== Zea mays ZEAMMB73_Zm00001d009567 Fasciclin-like arabinogalactan protein 7 ==

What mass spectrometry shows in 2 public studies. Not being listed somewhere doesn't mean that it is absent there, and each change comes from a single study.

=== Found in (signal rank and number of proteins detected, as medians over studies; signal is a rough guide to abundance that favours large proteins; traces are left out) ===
root (Zea mays with Herbaspirillum seropedicae)  #370 of 1000 (1 study)

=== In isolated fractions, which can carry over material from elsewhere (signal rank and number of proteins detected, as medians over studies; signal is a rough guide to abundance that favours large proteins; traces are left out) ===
leaf, depleted of abundant proteins  #610 of 2100 (1 study)

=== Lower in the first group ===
roots of maize seedlings (var. Dekalb 7815) grown in CaCl2 solution | Herbaspirillum seropedicae HRC54 inoculation vs uninoculated | 2× (n=3)